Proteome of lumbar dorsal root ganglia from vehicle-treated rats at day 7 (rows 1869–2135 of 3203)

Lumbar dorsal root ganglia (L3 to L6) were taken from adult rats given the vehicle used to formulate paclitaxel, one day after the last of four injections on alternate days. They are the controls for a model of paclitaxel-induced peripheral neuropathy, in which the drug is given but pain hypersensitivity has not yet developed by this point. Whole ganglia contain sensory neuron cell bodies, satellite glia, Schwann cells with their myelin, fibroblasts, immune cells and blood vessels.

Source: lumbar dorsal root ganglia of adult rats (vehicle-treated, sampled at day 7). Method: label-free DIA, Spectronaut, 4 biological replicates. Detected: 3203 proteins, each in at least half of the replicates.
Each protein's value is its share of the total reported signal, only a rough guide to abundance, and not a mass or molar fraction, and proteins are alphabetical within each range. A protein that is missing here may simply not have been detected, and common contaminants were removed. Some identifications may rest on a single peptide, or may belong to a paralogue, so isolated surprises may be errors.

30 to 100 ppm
gene	accession	description
Aarsd1	Q5XI97	Alanyl-tRNA editing protein Aarsd1
Abcf1	Q6MG08	ATP-binding cassette sub-family F member 1
Acaca	P11497	Acetyl-CoA carboxylase 1
Ache	P37136	Acetylcholinesterase
Acp6	Q4FZU0	Acid phosphatase 6, lysophosphatidic
Acyp2	P35745	Acylphosphatase-2
Add2	Q05764	Beta-adducin
Adipoq	Q8K3R4	Adiponectin, C1Q and collagen domain-containing
Adsl	D3ZW08	Adenylosuccinate lyase
Agk	D3Z9L0	Acylglycerol kinase
Ago2	Q9QZ81	Protein argonaute-2
Agpat4	Q924S1	1-acyl-sn-glycerol-3-phosphate acyltransferase delta
Ak5	M0R7U1	Adenylate kinase 5
Alkbh3	Q5XIC8	Alpha-ketoglutarate-dependent dioxygenase alkB homolog 3
Alpl	P08289	Alkaline phosphatase, tissue-nonspecific isozyme
Ap1s1	B5DFI3	AP complex subunit sigma
Ap3d1	B5DFK6	Adaptor-related protein complex 3 subunit delta 1
Ap3m1	P53676	AP-3 complex subunit mu-1
Apmap	A0A0G2K6G2	Adipocyte plasma membrane-associated protein
Arf6	P62332	ADP-ribosylation factor 6
Arfgap3	Q4KLN7	ADP-ribosylation factor GTPase-activating protein 3
Arhgap1	D4A6C5	Rho GTPase-activating protein 1
Arl1	P61212	ADP-ribosylation factor-like protein 1
Art3	A0A0G2K8S9	NAD(P)(+)--arginine ADP-ribosyltransferase
Asl	P20673	Argininosuccinate lyase
Atp6v0a1	P25286	V-type proton ATPase 116 kDa subunit a 1
Atp6v1c1	Q5FVI6	V-type proton ATPase subunit C 1
Atp6v1h	A0A0G2K9J2	V-type proton ATPase subunit H
Atxn10	Q9ER24	Ataxin-10
Bckdhb	P35738	2-oxoisovalerate dehydrogenase subunit beta, mitochondrial
Bin1	O08839	Myc box-dependent-interacting protein 1
Cadm2	Q1WIM2	Cell adhesion molecule 2
Calu	G3V6S3	Calumenin
Capn5	A0A0G2JYD8	Calpain-5
Cast	P27321	Calpastatin
Cbx1	D4A3T3	Chromobox 1
Ccar1	D4A2P1	Cell division cycle and apoptosis regulator 1
Ccdc47	Q5U2X6	PAT complex subunit CCDC47
Ccs	Q9JK72	Copper chaperone for superoxide dismutase
Cdc42ep1	A1A5P0	Cdc42 effector protein 1
Cdc5l	O08837	Cell division cycle 5-like protein
Cdr2l	D4ABP3	Cerebellar degeneration-related protein 2-like
Celf2	Q792H5	CUGBP Elav-like family member 2
Cep170	A0A0G2K315	Uncharacterized protein
Chp1	P61023	Calcineurin B homologous protein 1
Ckap5	F1M949	Cytoskeleton-associated protein 5
Clasp2	A0A0G2JZM8	CLIP-associating protein 2
Clpp	M0RAD5	ATP-dependent Clp protease proteolytic subunit
Cnpy4	B1WC84	Canopy 4 homolog (Zebrafish)
Col3a1	P13941	Collagen alpha-1(III) chain
Cpt2	G3V7N5	Carnitine O-palmitoyltransferase 2, mitochondrial
Crabp1	P62966	Cellular retinoic acid-binding protein 1
Crat	Q704S8	Carnitine O-acetyltransferase
Creld1	Q4V7F2	Protein disulfide isomerase Creld1
Csnk1d	Q06486	Casein kinase I isoform delta
Ctif	A0A0G2JZZ3	Cap-binding complex-dependent translation initiation factor
Ctsc	P80067	Dipeptidyl peptidase 1
Ctsf	Q499S6	Cathepsin F
Cul1	B1WBY1	Cul1 protein
Cul4b	D3ZK73	Cullin 4B
Cyb5b	P04166	Cytochrome b5 type B
Dbt	B2GV15	Dihydrolipoamide acetyltransferase component of pyruvate dehydrogenase complex
Dclk1	A0A1W2Q6Q2	Serine/threonine-protein kinase DCLK1
Ddx19a	Q68FX3	DEAD (Asp-Glu-Ala-Asp) box polypeptide 19a
Ddx23	G3V9M1	DEAD (Asp-Glu-Ala-Asp) box polypeptide 23 (Predicted), isoform CRA_b
Dgki	F1MAB7	Diacylglycerol kinase iota
Dlg1	A0A0G2K1M2	Disks large homolog 1
Dnajb12	Q5FVC4	DnaJ (Hsp40) homolog, subfamily B, member 12
Dnajc11	B1WBY5	DnaJ (Hsp40) homolog, subfamily C, member 11
Dnajc3	Q9R0T3	DnaJ homolog subfamily C member 3
Dock11	A0A0G2JV16	Dedicator of cytokinesis 11
Drg2	A0A0G2KAI8	Developmentally-regulated GTP-binding protein 2
Efhd2	Q4FZY0	EF-hand domain-containing protein D2
Egfl8	Q6MG84	Epidermal growth factor-like protein 8
Eif1a	Q6VV72	Eukaryotic translation initiation factor 1A
Eif5	Q07205	Eukaryotic translation initiation factor 5
Elavl3	Q76IJ9	ELAV-like protein
Enah	A0A0G2K6I4	ENAH, actin regulator
Enpp3	P97675	Ectonucleotide pyrophosphatase/phosphodiesterase family member 3
Erap1	Q9JJ22	Endoplasmic reticulum aminopeptidase 1
Erbin	M0R9T2	Erbb2-interacting protein
Ezr	P31977	Ezrin
Faf1	Q924K2	FAS-associated factor 1
Fam169a	D3ZKX8	Family with sequence similarity 169, member A
Fam57b	B1WBX0	Family with sequence similarity 57, member B
Far1	Q66H50	Fatty acyl-CoA reductase 1
Fbll1	D3ZVA5	Fibrillarin-like 1
Fech	D3ZBM3	Ferrochelatase
Fhl2	O35115	Four and a half LIM domains protein 2
Ftl1/Ripor2	P02793	Ferritin light chain 1
Fuca1	P17164	Tissue alpha-L-fucosidase
Gabarapl2	P60522	Gamma-aminobutyric acid receptor-associated protein-like 2
Gar1	Q6AYA1	H/ACA ribonucleoprotein complex subunit 1
Gba	B2RYC9	Glucosylceramidase
Gbe1	A0A096MJY6	Glucan (1,4-alpha-), branching enzyme 1
Gcsh	Q5I0P2	Glycine cleavage system H protein, mitochondrial
Gfap	P47819	Glial fibrillary acidic protein
Gjc3	F1LPT0	Gap junction protein
Gopc	B4F775	Golgi associated PDZ and coiled-coil motif containing (Predicted)
Gps1	P97834	COP9 signalosome complex subunit 1
Gripap1	Q9JHZ4	GRIP1-associated protein 1
Gsk3a	P18265	Glycogen synthase kinase-3 alpha
Gss	P46413	Glutathione synthetase
Gys1	A2RRU1	Glycogen [starch] synthase, muscle
Habp4	A1L1K8	Intracellular hyaluronan-binding protein 4
Hdgf	Q8VHK7	Hepatoma-derived growth factor
Hepacam	D3ZEI4	Uncharacterized protein
Hid1	D4A0C3	HID1 domain-containing
Hmox2	P23711	Heme oxygenase 2
Hnrnph3	D4ABK7	Heterogeneous nuclear ribonucleoprotein H3 (2H9) (Predicted), isoform CRA_c
Hsdl1	Q4V8B7	Inactive hydroxysteroid dehydrogenase-like protein 1
Huwe1	A0A0G2JVW5	E3 ubiquitin-protein ligase HUWE1
Hyi	F1LZJ4	Putative hydroxypyruvate isomerase
Impdh2	E9PU28	Inosine-5'-monophosphate dehydrogenase 2
Inmt	D3ZNJ5	Indolethylamine N-methyltransferase
Inpp1	Q5RJK6	Inositol polyphosphate-1-phosphatase
Islr	B1H232	Immunoglobulin superfamily-containing leucine-rich repeat
Kcna1	P10499	Potassium voltage-gated channel subfamily A member 1
Lamtor1	Q6P791	Ragulator complex protein LAMTOR1
Lgi3	D3ZN61	Leucine-rich repeat LGI family, member 3
Lman2l	F7F3Z1	Lectin, mannose-binding 2-like
LOC100360940	D4A7Z5	Diablo-like
LOC100910755	D3ZSW9	RUN and FYVE domain-containing 2
LOC102553099	B5DFB7	N-alpha-acetyltransferase 50
Lrrc47	F1LT49	Leucine-rich repeat-containing 47
Lrsam1	D3ZI42	Leucine-rich repeat and sterile alpha motif-containing 1
Lyz1	P00697	Lysozyme C-1
M0R7E6	M0R7E6	Uncharacterized protein
M0RA79	M0RA79	Uncharacterized protein
Macf1	D3ZHV2	Microtubule-actin cross-linking factor 1
Man1b1	B2GUY0	Endoplasmic reticulum mannosyl-oligosaccharide 1,2-alpha-mannosidase
Map1s	P0C5W1	Microtubule-associated protein 1S
Map2k4	F1LP57	Mitogen-activated protein kinase kinase 4
Mapk9	P49186	Mitogen-activated protein kinase 9
March5	B0BNF6	Membrane-associated ring finger (C3HC4) 5
Mccc2	Q5XIT9	Methylcrotonoyl-CoA carboxylase beta chain, mitochondrial
Metap2	P38062	Methionine aminopeptidase 2
Mlst8	Q9Z2K5	Target of rapamycin complex subunit LST8
Mpc1	P63031	Mitochondrial pyruvate carrier 1
Mprip	A0A140TA95	Myosin phosphatase Rho-interacting protein
Mtarc2	O88994	Mitochondrial amidoxime reducing component 2
Mthfd1l	B2GUZ3	Methylenetetrahydrofolate dehydrogenase (NADP+-dependent) 1-like
Mtmr2	D3ZA31	Myotubularin related protein 2 (Predicted), isoform CRA_b
Mtx3	D3ZNK1	Metaxin 3
Ndrg3	Q6AYR2	Protein NDRG3
Necap2	Q6P756	Adaptin ear-binding coat-associated protein 2
Nek7	D3ZBE5	Serine/threonine-protein kinase Nek7
Nfasc	D3ZNW5	Neurofascin
Ngfr	P07174	Tumor necrosis factor receptor superfamily member 16
Nit1	Q7TQ94	Deaminated glutathione amidase
Nmral1	A0A0G2K5K3	NmrA-like family domain-containing protein 1
Nnt	Q5BJZ3	Nicotinamide nucleotide transhydrogenase
Nop56	Q4KLK7	NOP56 ribonucleoprotein
Nqo2	Q6AY80	Ribosyldihydronicotinamide dehydrogenase [quinone]
Nrbp2	A0A0G2JT23	Nuclear receptor-binding protein 2
Osbp	D4A9D8	Oxysterol-binding protein
Osbpl6	A0A0G2JZR1	Oxysterol-binding protein
P16391	P16391	RT1 class I histocompatibility antigen, AA alpha chain
Paip1	A0A0G2JVP5	Poly(A)-binding protein-interacting protein 1
Papln	D3ZD40	Papilin, proteoglycan-like sulfated glycoprotein
Parp1	P27008	Poly [ADP-ribose] polymerase 1
Pbdc1	G3V6C3	Polysaccharide biosynthesis domain-containing 1
Pdcd10	Q6NX65	Programmed cell death protein 10
Pdcl3	Q4KLJ8	Phosducin-like protein 3
Pdlim1	P52944	PDZ and LIM domain protein 1
Pdxp	Q8VD52	Chronophin
Pex14	Q642G4	Peroxisomal membrane protein PEX14
Pfkl	P30835	ATP-dependent 6-phosphofructokinase, liver type
Pgls	P85971	6-phosphogluconolactonase
Pgm2	F7FLB2	Pgm2 protein
Pigs	Q5XI31	GPI-anchor transamidase component PIGS
Pip4k2a	Q9R0I8	Phosphatidylinositol 5-phosphate 4-kinase type-2 alpha
Pir	Q5M827	Pirin
Pitpnb	P53812	Phosphatidylinositol transfer protein beta isoform
Plscr3	Q6QBQ4	Phospholipid scramblase 3
Pmpca	P20069	Mitochondrial-processing peptidase subunit alpha
Pmpcb	Q03346	Mitochondrial-processing peptidase subunit beta
Postn	A0A097BW25	Periostin
Ppfibp1	A0A0G2K781	PPFIA-binding protein 1
Ppp1r12a	Q10728	Protein phosphatase 1 regulatory subunit 12A
Ppp2r5d	F1MAA3	Serine/threonine-protein phosphatase 2A 56 kDa regulatory subunit
Ppp3cb	P20651	Serine/threonine-protein phosphatase 2B catalytic subunit beta isoform
Prepl	Q5HZA6	Prolyl endopeptidase-like
Prkacb	P68182	cAMP-dependent protein kinase catalytic subunit beta
Prkar2a	P12368	cAMP-dependent protein kinase type II-alpha regulatory subunit
Prps2	P09330	Ribose-phosphate pyrophosphokinase 2
Prpsap1	Q63468	Phosphoribosyl pyrophosphate synthase-associated protein 1
Prrc2a	Q6MG48	Protein PRRC2A
Psmd6	Q6PCT9	Proteasome (Prosome, macropain) 26S subunit, non-ATPase, 6
Psmd7	D4AEH3	Proteasome (Prosome, macropain) 26S subunit, non-ATPase, 7 (Predicted)
Psmd8	F1LMQ3	Proteasome 26S subunit, non-ATPase 8
Pygl	P09811	Glycogen phosphorylase, liver form
Rab31	Q6GQP4	Ras-related protein Rab-31
Rab3a	P63012	Ras-related protein Rab-3A
Rab8a	P35280	Ras-related protein Rab-8A
Rbm39	Q5BJP4	RNA-binding motif protein 39
Rdx	E9PT65	Radixin
Renbp	P51607	N-acylglucosamine 2-epimerase
Rexo2	Q5U1X1	Oligoribonuclease, mitochondrial
Rgs3	P49797	Regulator of G-protein signaling 3
Rnf14	Q3ZAU6	RBR-type E3 ubiquitin transferase
Rnmt	Q5U2U7	mRNA cap guanine-N(7) methyltransferase
Rnpep	O09175	Aminopeptidase B
Rpl22l1	D3ZSF9	RCG41580, isoform CRA_a
Sacs	D4A1D3	Sacsin molecular chaperone
Scarb2	P27615	Lysosome membrane protein 2
Scpep1	Q920A6	Retinoid-inducible serine carboxypeptidase
Sdcbp	Q9JI92	Syntenin-1
Sec23ip	G3V8Q8	RCG40648, isoform CRA_b
Sel1l	G3V9D3	Protein sel-1 homolog 1
Serpina4	Q5M8C3	Serine (Or cysteine) proteinase inhibitor, clade A (Alpha-1 antiproteinase, antitrypsin), member 4
Sf3a1	D3ZQM0	Splicing factor 3a, subunit 1
Sfxn5	Q8CFD0	Sideroflexin-5
Slc12a9	Q66HR0	Solute carrier family 12 member 9
Slc25a13	F1LZW6	Electrogenic aspartate/glutamate antiporter SLC25A13, mitochondrial
Slirp	D4A4W6	RCG20695, isoform CRA_b
Snap25	P60881	Synaptosomal-associated protein 25
Snrpa1	D3ZZR5	Small nuclear ribonucleoprotein polypeptide A'
Snw1	D4A8G7	SNW domain-containing 1
Son	E9PTE1	Son DNA-binding protein
Sorbs3	Q5XIL4	Sorbin and SH3 domain containing 3, isoform CRA_b
Sorcs2	D3ZW09	Sortilin-related VPS10 domain-containing receptor 2
Sqstm1	O08623	Sequestosome-1
Srpra	Q3KRC3	SRP receptor subunit alpha
Srrm2	A0A0G2K2M9	Serine/arginine repetitive matrix 2
Srsf10	Q4KM38	FUS interacting protein (Serine-arginine rich) 1
Ssrp1	Q04931	FACT complex subunit SSRP1
Stam	B5DF55	Signal transducing adaptor molecule
Stard10	Q5BJN1	START domain containing 10, isoform CRA_b
Stoml2	Q4FZT0	Stomatin-like protein 2, mitochondrial
Strn	P70483	Striatin
Strn3	E9PT82	Striatin-3
Stx1b	P61265	Syntaxin-1B
Stx4	Q08850	Syntaxin-4
Sult4a1	P63047	Sulfotransferase 4A1
Swap70	D3ZRE7	SWAP complex protein (Predicted), isoform CRA_b
Syn1	P09951	Synapsin-1
Tbl1xr1	D3ZNF4	Transducin (Beta)-like 1X-linked receptor 1 (Predicted)
Tfam	Q91ZW1	Transcription factor A, mitochondrial
Tfrc	Q99376	Transferrin receptor protein 1
Thrap3	Q5M7V8	Thyroid hormone receptor-associated protein 3
Timm44	O35094	Mitochondrial import inner membrane translocase subunit TIM44
Tinagl1	Q4V8N0	Lipocalin 7, isoform CRA_a
Tomm22	Q75Q41	Mitochondrial import receptor subunit TOM22 homolog
Top1	Q9WUL0	DNA topoisomerase 1
Top2a	P41516	DNA topoisomerase 2-alpha
Trappc3	Q5U1Z2	Trafficking protein particle complex subunit 3
Tsfm	Q9QYU2	Elongation factor Ts, mitochondrial
Txndc9	Q8K581	Thioredoxin domain-containing protein 9
U2af2	F2Z3T9	U2 snRNP auxiliary factor large subunit
Uba6	D4A8H3	Similar to RIKEN cDNA 5730469D23 (Predicted)
Ubap2l	A0A0G2JYC6	RCG62582, isoform CRA_c
Ube2i	P63281	SUMO-conjugating enzyme UBC9
Ubxn4	Q5HZY0	UBX domain-containing protein 4
Uck2	Q9QYG8	Uridine-cytidine kinase 2
Uqcc2	B5DFN3	Ubiquinol-cytochrome-c reductase complex assembly factor 2
Vamp1	Q63666	Vesicle-associated membrane protein 1
Vps13a	D4A899	Vacuolar protein sorting 13 homolog A
Vps26a	Q6AY86	Vacuolar protein sorting-associated protein 26A
Vps45	O08700	Vacuolar protein sorting-associated protein 45
Vti1b	P58200	Vesicle transport through interaction with t-SNAREs homolog 1B
Washc4	D4A7I6	WASH complex subunit 4
Xrcc5	G3V817	X-ray repair cross-complementing protein 5
Yipf3	Q6TUD4	Protein YIPF3
Ythdf3	D3ZIY3	YTH N(6)-methyladenosine RNA-binding protein 3
Zc3h15	Q6U6G5	Zinc finger CCCH domain-containing protein 15
Zyx	D4A7U1	Zyxin